Title: Arabidopsis thaliana At2g07732 (Ribulose bisphosphate carboxylase large chain, catalytic domain-containing protein)

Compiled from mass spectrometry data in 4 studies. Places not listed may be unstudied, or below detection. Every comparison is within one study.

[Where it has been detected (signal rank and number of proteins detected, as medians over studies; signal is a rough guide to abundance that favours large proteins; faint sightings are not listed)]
• leaf: #2000 of 3700 (1 study)
• shoot: #2800 of 4800 (2 studies, 1900 to 3700)

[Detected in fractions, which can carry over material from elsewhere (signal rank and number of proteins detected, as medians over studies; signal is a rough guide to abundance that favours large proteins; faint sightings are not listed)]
• leaf, soluble fraction: #170 of 790 (1 study)